Title: CELE_T07C4.3 (ANK_REP_REGION domain-containing protein) in Caenorhabditis elegans

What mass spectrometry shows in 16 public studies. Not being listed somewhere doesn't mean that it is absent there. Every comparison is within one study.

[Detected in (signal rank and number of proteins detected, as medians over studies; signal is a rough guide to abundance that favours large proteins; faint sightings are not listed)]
- whole body: no. 1300 of 5100 (4 studies, 1100 to 2900)
- germline: no. 500 of 720 (1 study)
- adult worm: no. 910 of 2100 (1 study)
- whole organism: no. 1300 of 4500 (5 studies, 790 to 2600)
- young adult: no. 1600 of 5200 (2 studies, 1300 to 2000)
- embryo: no. 1000 of 1900 (1 study)

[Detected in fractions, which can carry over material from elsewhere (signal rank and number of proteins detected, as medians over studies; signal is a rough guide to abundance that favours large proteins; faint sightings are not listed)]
- whole animal, insoluble fraction: no. 760 of 3900 (1 study)
- whole animal, polysomes: no. 710 of 2900 (1 study)

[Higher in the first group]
- adult day 10 vs adult day 1 [single whole adult Caenorhabditis elegans worms]: 1.5x (n=10)
- adult day 10 vs adult day 5 [single whole adult Caenorhabditis elegans worms]: 2.3x (n=10)
- day 15 vs day 1 of adulthood, wild type [whole adult C. elegans worms]: 1.5x (n=4)
- 200 µg/mL silica nanoparticles vs water mock control [whole 4-day-old adult Caenorhabditis elegans EG1285 unc-47p::GFP GABAergic reporter worms]: 1.9x (n=6)
- cisplatin (300 ug/ml, 6 h) vs untreated [1-day-old adult Caenorhabditis elegans wild-type worms]: 1.4x (n=4)

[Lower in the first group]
- day 6 vs day 0, wild type [insoluble protein aggregates from Caenorhabditis elegans]: 1.6x (n=3)
- tif-1A RNAi vs control RNAi at adult day 12 [whole adult Caenorhabditis elegans worms fed E. coli HT115]: 1.6x (n=5)